## Free fatty acid panel of spinal cord from female C57BL/6J mice fed a low-fat diet

Lumbosacral spinal cord was collected from adult female C57BL/6J mice fed a low-fat diet. A targeted mass spectrometry panel measured ten non-esterified (free) fatty acids in the snap-frozen tissue. The design included both uninjured mice and mice given a contusion-compression injury at L2-L3, with diets starting one week after injury and lasting seven weeks. Which of these conditions these particular samples represent is not specified.

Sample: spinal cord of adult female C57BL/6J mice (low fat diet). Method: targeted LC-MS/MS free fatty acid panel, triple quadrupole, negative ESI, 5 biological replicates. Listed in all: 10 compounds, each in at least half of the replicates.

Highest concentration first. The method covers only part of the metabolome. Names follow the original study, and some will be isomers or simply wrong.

- Oleic acid
- Arachidonic acid
- DHA
- Stearic acid
- Palmitic acid
- Palmitoleic acid
- Linoleic acid
- EPA
- Myristic acid
- Linolenic acid

Oleic acid leads, followed by the polyunsaturated arachidonic acid. DHA and stearic acid are tied next. Arachidonic acid and DHA are abundant in neural membrane phospholipids. Free arachidonic acid in particular is released quickly from membranes after death or injury, so its level can depend on how the tissue was handled. The essential omega-3 precursor linolenic acid has the lowest share in the panel.